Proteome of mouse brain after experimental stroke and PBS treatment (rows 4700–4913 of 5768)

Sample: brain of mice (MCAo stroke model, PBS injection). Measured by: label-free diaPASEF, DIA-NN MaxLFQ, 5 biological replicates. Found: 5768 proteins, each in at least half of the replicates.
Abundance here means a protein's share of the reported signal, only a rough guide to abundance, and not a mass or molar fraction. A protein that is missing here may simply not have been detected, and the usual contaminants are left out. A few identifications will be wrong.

| rank | gene name | accession | description | abundance (ppm) | seen in |
| --- | --- | --- | --- | --- | --- |
| 4700 | Ralbp1 | Q62172 | RalA-binding protein 1 | 20 | 5/5 |
| 4701 | Plekha1 | Q8BUL6 | Pleckstrin homology domain-containing family A member 1 | 20 | 5/5 |
| 4702 | Abcc8 | B2RUS7 | ATP-binding cassette, sub-family C (CFTR/MRP), member 8 | 20 | 5/5 |
| 4703 | Gtf3c5 | Q8R2T8 | General transcription factor 3C polypeptide 5 | 19 | 5/5 |
| 4704 | Fam234b | Q8BYI8 | Protein FAM234B | 19 | 5/5 |
| 4705 | Ubxn7 | Q6P5G6 | UBX domain-containing protein 7 | 19 | 5/5 |
| 4706 | Fam171a1 | A2ATK9 | Family with sequence similarity 171, member A1 | 19 | 5/5 |
| 4707 | Ahctf1 | Q8CJF7 | Protein ELYS | 19 | 5/5 |
| 4708 | Zswim8 | Q3UHH1 | Zinc finger SWIM domain-containing protein 8 | 19 | 5/5 |
| 4709 | Cdk7 | Q03147 | Cyclin-dependent kinase 7 | 19 | 5/5 |
| 4710 | Bet1 | O35623 | BET1 homolog | 19 | 5/5 |
| 4711 | Cerk | Q8K4Q7 | Ceramide kinase | 19 | 5/5 |
| 4712 | Stk11ip | Q3TAA7 | Serine/threonine-protein kinase 11-interacting protein | 19 | 5/5 |
| 4713 | Dis3 | Q9CSH3 | Exosome complex exonuclease RRP44 | 19 | 5/5 |
| 4714 | Nat10 | Q8K224 | RNA cytidine acetyltransferase | 19 | 5/5 |
| 4715 | Cdc34 | Q8CFI2 | Ubiquitin-conjugating enzyme E2 R1 | 19 | 5/5 |
| 4716 | Herc3 | A6H6S0 | Hect domain and RLD 3 | 19 | 5/5 |
| 4717 | Eif2b5 | Q8CHW4 | Translation initiation factor eIF2B subunit epsilon | 19 | 5/5 |
| 4718 | Isg15 | Q64339 | Ubiquitin-like protein ISG15 | 19 | 5/5 |
| 4719 | Amacr | O09174 | Alpha-methylacyl-CoA racemase | 19 | 5/5 |
| 4720 | Galnt16 | Q9JJ61 | Polypeptide N-acetylgalactosaminyltransferase 16 | 19 | 5/5 |
| 4721 | Prrc1 | Q3UPH1 | Protein PRRC1 | 19 | 5/5 |
| 4722 | Ormdl1 | Q921I0 | ORM1-like protein 1 | 19 | 5/5 |
| 4723 | Thyn1 | Q91YJ3 | Thymocyte nuclear protein 1 | 19 | 5/5 |
| 4724 | Q9D9H8 | Q9D9H8 | Mitochondrial protein C2orf69 homolog | 19 | 5/5 |
| 4725 | Golga2 | Q921M4 | Golgin subfamily A member 2 | 19 | 5/5 |
| 4726 | Mctp1 | E9PV86 | Multiple C2 and transmembrane domain-containing protein 1 | 19 | 5/5 |
| 4727 | Spta1 | P08032 | Spectrin alpha chain, erythrocytic 1 | 19 | 4/5 |
| 4728 | Fuca1 | Q99LJ1 | Tissue alpha-L-fucosidase | 19 | 5/5 |
| 4729 | Abl2 | Q4JIM5 | Tyrosine-protein kinase ABL2 | 19 | 5/5 |
| 4730 | Cc2d1b | Q8BRN9 | Coiled-coil and C2 domain-containing protein 1B | 19 | 5/5 |
| 4731 | Mdn1 | J3QMC5 | Midasin | 19 | 5/5 |
| 4732 | Nbeal2 | Q6ZQA0 | Neurobeachin-like protein 2 | 19 | 3/5 |
| 4733 | Mrpl1 | Q99N96 | Large ribosomal subunit protein uL1m | 19 | 5/5 |
| 4734 | Tlk2/Tlk1 | O55047 | Serine/threonine-protein kinase tousled-like 2 | 19 | 3/5 |
| 4735 | Ankib1 | Q6ZPS6 | Ankyrin repeat and IBR domain-containing protein 1 | 19 | 4/5 |
| 4736 | Snw1 | Q9CSN1 | SNW domain-containing protein 1 | 19 | 5/5 |
| 4737 | Mtmr10 | Q7TPM9 | Myotubularin-related protein 10 | 19 | 5/5 |
| 4738 | Tsfm | Q9CZR8 | Elongation factor Ts, mitochondrial | 19 | 5/5 |
| 4739 | Ttc38 | A3KMP2 | Tetratricopeptide repeat protein 38 | 19 | 5/5 |
| 4740 | Svip | Q3UZP4 | Small VCP/p97-interacting protein | 19 | 3/5 |
| 4741 | Ankle2 | Q6P1H6 | Ankyrin repeat and LEM domain-containing protein 2 | 19 | 5/5 |
| 4742 | Taok3 | Q8BYC6 | Serine/threonine-protein kinase TAO3 | 19 | 5/5 |
| 4743 | Lysmd2 | Q9D7V2 | LysM and putative peptidoglycan-binding domain-containing protein 2 | 19 | 5/5 |
| 4744 | Tacc2 | Q9JJG0 | Transforming acidic coiled-coil-containing protein 2 | 19 | 4/5 |
| 4745 | Ddx20 | Q9JJY4 | Probable ATP-dependent RNA helicase DDX20 | 19 | 5/5 |
| 4746 | Mtpap | Q9D0D3 | Poly(A) RNA polymerase, mitochondrial | 19 | 5/5 |
| 4747 | Cul9 | Q80TT8 | Cullin-9 | 19 | 5/5 |
| 4748 | Wbp11 | Q923D5 | WW domain-binding protein 11 | 19 | 5/5 |
| 4749 | Dner | Q8JZM4 | Delta and Notch-like epidermal growth factor-related receptor | 19 | 4/5 |
| 4750 | Fam169a | Q5XG69 | Soluble lamin-associated protein of 75 kDa | 19 | 5/5 |
| 4751 | Nek9 | Q8K1R7 | Serine/threonine-protein kinase Nek9 | 19 | 5/5 |
| 4752 | Prelp | Q9JK53 | Prolargin | 19 | 5/5 |
| 4753 | Dhx16 | G3X8X0 | RNA helicase | 19 | 5/5 |
| 4754 | Rapgef1 | A0A5F8MPI9 | Rap guanine nucleotide exchange factor (GEF) 1 | 19 | 5/5 |
| 4755 | Rhbdf1 | Q6PIX5 | Inactive rhomboid protein 1 | 19 | 4/5 |
| 4756 | Lingo3 | Q6GQU6 | Leucine-rich repeat and immunoglobulin-like domain-containing nogo receptor-interacting protein 3 | 19 | 5/5 |
| 4757 | Ears2 | Q9CXJ1 | Nondiscriminating glutamyl-tRNA synthetase EARS2, mitochondrial | 19 | 5/5 |
| 4758 | Sorcs1 | Q9JLC4 | VPS10 domain-containing receptor SorCS1 | 19 | 5/5 |
| 4759 | Atrn | Q9WU60 | Attractin | 19 | 5/5 |
| 4760 | Dennd10 | Q9D8N2 | DENN domain-containing protein 10 | 19 | 5/5 |
| 4761 | Grk5 | Q8VEB1 | G protein-coupled receptor kinase 5 | 19 | 5/5 |
| 4762 | Ergic2 | Q9CR89 | Endoplasmic reticulum-Golgi intermediate compartment protein 2 | 19 | 5/5 |
| 4763 | Fndc3a | Q8BX90 | Fibronectin type-III domain-containing protein 3A | 19 | 5/5 |
| 4764 | Nrp1 | P97333 | Neuropilin-1 | 19 | 5/5 |
| 4765 | Rgs10 | Q9CQE5 | Regulator of G-protein signaling 10 | 19 | 5/5 |
| 4766 | Fam98a | Q3TJZ6 | Protein FAM98A | 19 | 5/5 |
| 4767 | Morn4 | Q6PGF2 | MORN repeat-containing protein 4 | 19 | 4/5 |
| 4768 | Rad21 | Q61550 | Double-strand-break repair protein rad21 homolog | 19 | 5/5 |
| 4769 | Cnst | Q8CBC4 | Consortin | 19 | 3/5 |
| 4770 | Ergic3 | Q9CQE7 | Endoplasmic reticulum-Golgi intermediate compartment protein 3 | 19 | 4/5 |
| 4771 | Kcnip2 | Q9JJ69 | A-type potassium channel modulatory protein KCNIP2 | 19 | 5/5 |
| 4772 | Nkiras1 | Q8CEC5 | NF-kappa-B inhibitor-interacting Ras-like protein 1 | 19 | 5/5 |
| 4773 | Atn1 | O35126 | Atrophin-1 | 19 | 4/5 |
| 4774 | Fbxo44 | Q8BK26 | F-box only protein 44 | 19 | 5/5 |
| 4775 | Afg3l1 | Q920A7 | Mitochondrial inner membrane m-AAA protease component AFG3L1 | 19 | 5/5 |
| 4776 | Mapda | Q80SY6 | N6-Methyl-AMP deaminase | 19 | 5/5 |
| 4777 | Tbk1 | Q9WUN2 | Serine/threonine-protein kinase TBK1 | 19 | 5/5 |
| 4778 | Znf516 | Q7TSH3 | Zinc finger protein 516 | 19 | 4/5 |
| 4779 | Slc6a2 | O55192 | Sodium-dependent noradrenaline transporter | 19 | 5/5 |
| 4780 | Tgoln1 | Q62313 | Trans-Golgi network integral membrane protein 1 | 19 | 5/5 |
| 4781 | Rnaseh2b | Q80ZV0 | Ribonuclease H2 subunit B | 19 | 5/5 |
| 4782 | Atg14 | Q8CDJ3 | Beclin 1-associated autophagy-related key regulator | 19 | 5/5 |
| 4783 | Eif2b2 | Q99LD9 | Translation initiation factor eIF2B subunit beta | 19 | 5/5 |
| 4784 | Itgb2 | P11835 | Integrin beta-2 | 19 | 5/5 |
| 4785 | Mospd1 | Q8VEL0 | Motile sperm domain-containing protein 1 | 18 | 4/5 |
| 4786 | Mydgf | Q9CPT4 | Myeloid-derived growth factor | 18 | 4/5 |
| 4787 | Slc25a24 | Q8BMD8 | Mitochondrial adenyl nucleotide antiporter SLC25A24 | 18 | 5/5 |
| 4788 | Cd2ap | Q9JLQ0 | CD2-associated protein | 18 | 5/5 |
| 4789 | Acap3 | Q6NXL5 | Arf-GAP with coiled-coil, ANK repeat and PH domain-containing protein | 18 | 4/5 |
| 4790 | Srprb | P47758 | Signal recognition particle receptor subunit beta | 18 | 3/5 |
| 4791 | Cops7b | Q8BV13 | COP9 signalosome complex subunit 7b | 18 | 5/5 |
| 4792 | Nhlrc3 | Q8CCH2 | NHL repeat-containing protein 3 | 18 | 5/5 |
| 4793 | Pja1 | O55176 | E3 ubiquitin-protein ligase Praja-1 | 18 | 4/5 |
| 4794 | Trrap | Q80YV3 | Transformation/transcription domain-associated protein | 18 | 5/5 |
| 4795 | Znrf1 | Q91V17 | E3 ubiquitin-protein ligase ZNRF1 | 18 | 4/5 |
| 4796 | Nme7 | Q9QXL8 | Nucleoside diphosphate kinase homolog 7 | 18 | 5/5 |
| 4797 | Mfsd10 | Q9D2V8 | Major facilitator superfamily domain-containing protein 10 | 18 | 5/5 |
| 4798 | Rpap1 | Q80TE0 | RNA polymerase II-associated protein 1 | 18 | 5/5 |
| 4799 | Klc4 | Q9DBS5 | Kinesin light chain 4 | 18 | 5/5 |
| 4800 | Zdhhc3 | Q8R173 | Palmitoyltransferase ZDHHC3 | 18 | 5/5 |
| 4801 | Wdr73 | Q9CWR1 | Integrator complex assembly factor WDR73 | 18 | 5/5 |
| 4802 | Plod3 | Q9R0E1 | Multifunctional procollagen lysine hydroxylase and glycosyltransferase LH3 | 18 | 5/5 |
| 4803 | Nfix | P70257 | Nuclear factor 1 X-type | 18 | 5/5 |
| 4804 | Phf14 | Q9D4H9 | PHD finger protein 14 | 18 | 5/5 |
| 4805 | Stag1 | Q9D3E6 | Cohesin subunit SA-1 | 18 | 4/5 |
| 4806 | Usp39 | Q3TIX9 | Ubiquitin carboxyl-terminal hydrolase 39 | 18 | 5/5 |
| 4807 | Pum3 | Q8BKS9 | Pumilio homolog 3 | 18 | 5/5 |
| 4808 | Mrps30 | Q9D0G0 | Large ribosomal subunit protein mL65 | 18 | 5/5 |
| 4809 | St7 | Q99M96 | Suppressor of tumorigenicity 7 protein | 18 | 5/5 |
| 4810 | Rab33a | P97950 | Ras-related protein Rab-33A | 18 | 5/5 |
| 4811 | Ythdc2 | B2RR83 | 3'-5' RNA helicase YTHDC2 | 18 | 5/5 |
| 4812 | Zc3h18 | Q0P678 | Zinc finger CCCH domain-containing protein 18 | 18 | 4/5 |
| 4813 | Ppil4 | Q9CXG3 | Peptidyl-prolyl cis-trans isomerase-like 4 | 18 | 4/5 |
| 4814 | Pfdn4 | Q3UWL8 | Prefoldin subunit 4 | 18 | 4/5 |
| 4815 | Tmem214 | Q8BM55 | Transmembrane protein 214 | 18 | 5/5 |
| 4816 | Hars2 | Q99KK9 | Histidine--tRNA ligase, mitochondrial | 18 | 5/5 |
| 4817 | Depdc5 | P61460 | GATOR1 complex protein DEPDC5 | 18 | 5/5 |
| 4818 | Ctu2 | Q3U308 | Cytoplasmic tRNA 2-thiolation protein 2 | 18 | 5/5 |
| 4819 | Grcc10 | O35127 | Protein C10 | 18 | 5/5 |
| 4820 | Rgs20 | Q9QZB1 | Regulator of G-protein signaling 20 | 18 | 5/5 |
| 4821 | Vps37a | Q8CHS8 | Vacuolar protein sorting-associated protein 37A | 18 | 3/5 |
| 4822 | Gemin4 | Q6P6L6 | Gem (Nuclear organelle) associated protein 4 | 18 | 5/5 |
| 4823 | Dop1b | Q3UHQ6 | Protein DOP1B | 18 | 5/5 |
| 4824 | Cdk19 | Q8BWD8 | Cyclin-dependent kinase 19 | 18 | 5/5 |
| 4825 | Rbm10 | Q99KG3 | RNA-binding protein 10 | 18 | 5/5 |
| 4826 | Map2k6 | P70236 | Dual specificity mitogen-activated protein kinase kinase 6 | 18 | 5/5 |
| 4827 | Far1 | Q922J9 | Fatty acyl-CoA reductase 1 | 18 | 4/5 |
| 4828 | Fbxo42 | Q6PDJ6 | F-box only protein 42 | 18 | 5/5 |
| 4829 | Itih3 | Q61704 | Inter-alpha-trypsin inhibitor heavy chain H3 | 18 | 5/5 |
| 4830 | Dcaf5 | Q80T85 | DDB1- and CUL4-associated factor 5 | 18 | 4/5 |
| 4831 | Inpp5b | Q8K337 | Type II inositol 1,4,5-trisphosphate 5-phosphatase | 18 | 5/5 |
| 4832 | Ckm | P07310 | Creatine kinase M-type | 18 | 5/5 |
| 4833 | Dixdc1 | Q80Y83 | Dixin | 18 | 4/5 |
| 4834 | R3hcc1 | Q8BSI6 | R3H and coiled-coil domain-containing protein 1 | 18 | 5/5 |
| 4835 | Hikeshi | Q9DD02 | Protein Hikeshi | 18 | 5/5 |
| 4836 | Lbr | Q3U9G9 | Delta(14)-sterol reductase LBR | 18 | 5/5 |
| 4837 | Syt11 | Q9R0N3 | Synaptotagmin-11 | 18 | 5/5 |
| 4838 | Stk25 | Q9Z2W1 | Serine/threonine-protein kinase 25 | 18 | 5/5 |
| 4839 | Cuta | Q9CQ89 | Protein CutA | 18 | 5/5 |
| 4840 | Osbpl5 | Q9ER64 | Oxysterol-binding protein-related protein 5 | 18 | 5/5 |
| 4841 | Pcbp3 | P57722 | Poly(rC)-binding protein 3 | 18 | 5/5 |
| 4842 | Slc7a1 | Q09143 | High affinity cationic amino acid transporter 1 | 18 | 5/5 |
| 4843 | S1pr1 | O08530 | Sphingosine 1-phosphate receptor 1 | 18 | 5/5 |
| 4844 | Jup | Q02257 | Junction plakoglobin | 18 | 5/5 |
| 4845 | Tlcd4 | Q8CGF5 | TLC domain-containing protein 4 | 18 | 5/5 |
| 4846 | Ctsa | P16675 | Lysosomal protective protein | 18 | 4/5 |
| 4847 | Elp4 | Q9ER73 | Elongator complex protein 4 | 18 | 5/5 |
| 4848 | Actmap | J3QPC3 | Actin maturation protease | 18 | 4/5 |
| 4849 | Rimoc1 | Q8BR90 | RAB7A-interacting MON1-CCZ1 complex subunit 1 | 18 | 5/5 |
| 4850 | Scn4b | Q7M729 | Sodium channel regulatory subunit beta-4 | 18 | 3/5 |
| 4851 | Prpf38b | Q80SY5 | Pre-mRNA-splicing factor 38B | 18 | 4/5 |
| 4852 | Gabra4 | Q9D6F4 | Gamma-aminobutyric acid receptor subunit alpha-4 | 18 | 5/5 |
| 4853 | Dcun1d3 | Q8K0V2 | DCN1-like protein 3 | 18 | 5/5 |
| 4854 | Rpl7l1 | Q9D8M4 | Large ribosomal subunit protein uL30-like 1 | 18 | 4/5 |
| 4855 | Coch | Q62507 | Cochlin | 18 | 4/5 |
| 4856 | Dym | Q8CHY3 | Dymeclin | 18 | 5/5 |
| 4857 | Gne | Q91WG8 | Bifunctional UDP-N-acetylglucosamine 2-epimerase/N-acetylmannosamine kinase | 18 | 5/5 |
| 4858 | Vars2 | Q3U2A8 | Valine--tRNA ligase, mitochondrial | 17 | 5/5 |
| 4859 | Fam20b | Q8VCS3 | Glycosaminoglycan xylosylkinase | 17 | 5/5 |
| 4860 | Xpo6 | Q924Z6 | Exportin-6 | 17 | 5/5 |
| 4861 | Hsd11b1 | P50172 | 11-beta-hydroxysteroid dehydrogenase 1 | 17 | 5/5 |
| 4862 | Qrsl1 | Q9CZN8 | Glutamyl-tRNA(Gln) amidotransferase subunit A, mitochondrial | 17 | 4/5 |
| 4863 | Tgfb1i1 | Q62219 | Transforming growth factor beta-1-induced transcript 1 protein | 17 | 4/5 |
| 4864 | Zw10 | O54692 | Centromere/kinetochore protein zw10 homolog | 17 | 4/5 |
| 4865 | Pla2g15 | Q8VEB4 | Lysosomal phospholipase A and acyltransferase | 17 | 5/5 |
| 4866 | Slc8a3 | S4R2P9 | Sodium/calcium exchanger 3 | 17 | 5/5 |
| 4867 | Fcho2 | Q3UQN2 | F-BAR domain only protein 2 | 17 | 3/5 |
| 4868 | Surf1 | P09925 | Surfeit locus protein 1 | 17 | 5/5 |
| 4869 | Dab2 | P98078 | Disabled homolog 2 | 17 | 5/5 |
| 4870 | Polr2m | Q6P6I6 | DNA-directed RNA polymerase II subunit GRINL1A | 17 | 5/5 |
| 4871 | Retreg2 | Q6NS82 | Reticulophagy regulator 2 | 17 | 5/5 |
| 4872 | Polb | Q8K409 | DNA polymerase beta | 17 | 5/5 |
| 4873 | Nyap2 | Q8BM65 | Neuronal tyrosine-phosphorylated phosphoinositide-3-kinase adapter 2 | 17 | 5/5 |
| 4874 | Coq3 | Q8BMS4 | Ubiquinone biosynthesis O-methyltransferase, mitochondrial | 17 | 5/5 |
| 4875 | Clic1 | Q9Z1Q5 | Chloride intracellular channel protein 1 | 17 | 4/5 |
| 4876 | Mrpl50 | Q8VDT9 | Large ribosomal subunit protein mL50 | 17 | 5/5 |
| 4877 | Serinc5 | Q8BHJ6 | Serine incorporator 5 | 17 | 4/5 |
| 4878 | Clec2l | P0C7M9 | C-type lectin domain family 2 member L | 17 | 5/5 |
| 4879 | Elp6 | Q8BK75 | Elongator complex protein 6 | 17 | 5/5 |
| 4880 | Agbl4 | Q09LZ8 | Cytosolic carboxypeptidase 6 | 17 | 5/5 |
| 4881 | Rexo2 | Q9D8S4 | Oligoribonuclease, mitochondrial | 17 | 4/5 |
| 4882 | B4galnt1 | Q09200 | Beta-1,4 N-acetylgalactosaminyltransferase 1 | 17 | 5/5 |
| 4883 | Kctd4 | Q9D7X1 | BTB/POZ domain-containing protein KCTD4 | 17 | 5/5 |
| 4884 | Chrm3 | Q9ERZ3 | Muscarinic acetylcholine receptor M3 | 17 | 5/5 |
| 4885 | Otulin | Q3UCV8 | Ubiquitin thioesterase otulin | 17 | 5/5 |
| 4886 | Keap1 | Q9Z2X8 | Kelch-like ECH-associated protein 1 | 17 | 5/5 |
| 4887 | Slc12a9 | Q99MR3 | Solute carrier family 12 member 9 | 17 | 5/5 |
| 4888 | Ubfd1 | Q78JW9 | Ubiquitin domain-containing protein UBFD1 | 17 | 4/5 |
| 4889 | Lpp | Q8BFW7 | Lipoma-preferred partner homolog | 17 | 5/5 |
| 4890 | Dhx38 | Q80X98 | RNA helicase | 17 | 5/5 |
| 4891 | Smg1 | Q8BKX6 | Serine/threonine-protein kinase SMG1 | 17 | 5/5 |
| 4892 | Adhfe1 | Q8R0N6 | Hydroxyacid-oxoacid transhydrogenase, mitochondrial | 17 | 5/5 |
| 4893 | Rwdd1 | Q9CQK7 | RWD domain-containing protein 1 | 17 | 5/5 |
| 4894 | Rnf25 | Q9QZR0 | E3 ubiquitin-protein ligase RNF25 | 17 | 5/5 |
| 4895 | Znf22 | Q9ERU3 | Zinc finger protein 22 | 17 | 5/5 |
| 4896 | Specc1l | Q2KN98 | Cytospin-A | 17 | 5/5 |
| 4897 | Plin4 | O88492 | Perilipin-4 | 17 | 4/5 |
| 4898 | B2m | P01887 | Beta-2-microglobulin | 17 | 3/5 |
| 4899 | Dcaf8 | Q8N7N5 | DDB1- and CUL4-associated factor 8 | 17 | 5/5 |
| 4900 | Azi2 | Q9QYP6 | 5-azacytidine-induced protein 2 | 17 | 3/5 |
| 4901 | Nfia | Q02780 | Nuclear factor 1 A-type | 17 | 5/5 |
| 4902 | Ganc | Q8BVW0 | Neutral alpha-glucosidase C | 17 | 5/5 |
| 4903 | Dguok | Q9QX60 | Deoxyguanosine kinase, mitochondrial | 17 | 5/5 |
| 4904 | Ptpdc1 | Q6NZK8 | Protein tyrosine phosphatase domain-containing protein 1 | 17 | 4/5 |
| 4905 | Pls1 | Q3V0K9 | Plastin-1 | 17 | 5/5 |
| 4906 | Cfap410 | Q8C6G1 | Cilia- and flagella-associated protein 410 | 17 | 5/5 |
| 4907 | Gla | P51569 | Alpha-galactosidase A | 17 | 5/5 |
| 4908 | Pnpla7 | A2AJ88 | Patatin-like phospholipase domain-containing protein 7 | 17 | 5/5 |
| 4909 | Grid2 | Q61625 | Glutamate receptor ionotropic, delta-2 | 17 | 5/5 |
| 4910 | Shc2 | Q8BMC3 | SHC-transforming protein 2 | 17 | 4/5 |
| 4911 | Yipf5 | Q9EQQ2 | Protein YIPF5 | 17 | 5/5 |
| 4912 | Pcdhac2 | Q91Y09 | Protocadherin alpha C2 | 17 | 5/5 |
| 4913 | Tfip11 | Q9ERA6 | Tuftelin-interacting protein 11 | 17 | 5/5 |